== Macaca fascicularis HECT and RLD domain containing E3 ubiquitin protein ligase 4 (HERC4) ==

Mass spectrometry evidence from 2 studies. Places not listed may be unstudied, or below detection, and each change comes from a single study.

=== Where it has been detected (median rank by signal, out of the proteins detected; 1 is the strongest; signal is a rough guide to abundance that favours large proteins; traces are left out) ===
cerebral cortex; rank 1600 of 5300 (1 study)
sperm; rank 880 of 1500 (1 study)
spinal cord; rank 1800 of 5200 (1 study)